== arf-6, ADP-Ribosylation Factor related, Caenorhabditis elegans ==

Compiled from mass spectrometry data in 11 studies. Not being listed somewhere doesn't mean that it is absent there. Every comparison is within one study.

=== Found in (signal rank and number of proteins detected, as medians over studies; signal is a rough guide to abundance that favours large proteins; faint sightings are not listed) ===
whole organism — #2300 of 5200 (2 studies, 1900 to 2700)
dauer larva — #2100 of 3100 (1 study)
whole animal — #3200 of 5500 (2 studies, 3100 to 3400)
whole body — #3200 of 5100 (4 studies, 2500 to 3600)
young adult — #3200 of 4900 (1 study)

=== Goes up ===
insoluble protein aggregates from Caenorhabditis elegans; day 6 vs day 0, wild type: 3.2x (n=3)
whole adult Caenorhabditis elegans worms fed E. coli HT115; adult day 12 vs adult day 2, both control RNAi: 1.9x (n=5)